# Caenorhabditis elegans CCHC-type domain-containing protein (CELE_F07E5.5) [P91223]

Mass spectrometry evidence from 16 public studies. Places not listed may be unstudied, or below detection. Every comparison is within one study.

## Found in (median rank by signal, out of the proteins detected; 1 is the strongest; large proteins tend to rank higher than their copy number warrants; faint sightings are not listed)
gonad	no. 1000 of 2500 (1 study)
young adult	no. 1700 of 5200 (2 studies, 1000 to 2300)
whole organism	no. 1600 of 4800 (4 studies, 1200 to 2000)
whole body	no. 1800 of 5100 (4 studies, 1500 to 2500)
whole animal	no. 2400 of 5000 (3 studies, 1700 to 2600)
larva	no. 2000 of 3300 (1 study)

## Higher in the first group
whole adult C. elegans worms; day 5 vs day 1 of adulthood, wild type: 1.5× (n=4)
whole adult Caenorhabditis elegans worms fed E. coli HT115; ncl-1 RNAi vs control RNAi at adult day 6: 1.7× (n=5)

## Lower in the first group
whole L1 larvae of Caenorhabditis elegans (wild type N2); UV-B (60 mJ/cm2, 6 h) vs mock treatment: 1.6× (n=5)

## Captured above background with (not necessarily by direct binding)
oligo(dT) pull-downs from young adult vhl-1(ok161) mutant Caenorhabditis elegans worms; UV-crosslinked vs non-crosslinked oligo(dT) capture, vhl-1(ok161) mutant: 9× (n=2)

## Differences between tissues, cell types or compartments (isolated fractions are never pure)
Caenorhabditis elegans; gonad vs intestine, single-worm tissue: 15× higher (n=6)
Caenorhabditis elegans; gonad vs intestine, tissue pooled from five worms: 5.3× higher (n=4)
Caenorhabditis elegans; gonad vs intestine: 18× higher (n=3)